== Escherichia coli 2,3-diketo-L-gulonate reductase (dlgD) ==

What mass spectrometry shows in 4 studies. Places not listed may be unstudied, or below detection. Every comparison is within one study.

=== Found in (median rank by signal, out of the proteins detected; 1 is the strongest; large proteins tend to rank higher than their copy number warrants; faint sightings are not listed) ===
* cultured cells: rank 1300 of 2000 (3 studies, 660 to 1300)

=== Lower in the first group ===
* nitroxoline-resistant mutant M1 vs wild type [Escherichia coli ATCC 25922 grown to early stationary phase in Mueller-Hinton broth]: 1.8-fold (n=4)
* nitroxoline-resistant mutant M7 vs wild type [Escherichia coli ATCC 25922 grown to early stationary phase in Mueller-Hinton broth]: 2.2-fold (n=4)
* corramycin (0.125x MIC) vs DMSO [Escherichia coli ATCC 25922 cells grown in LB to early stationary phase]: 2.6-fold (n=4)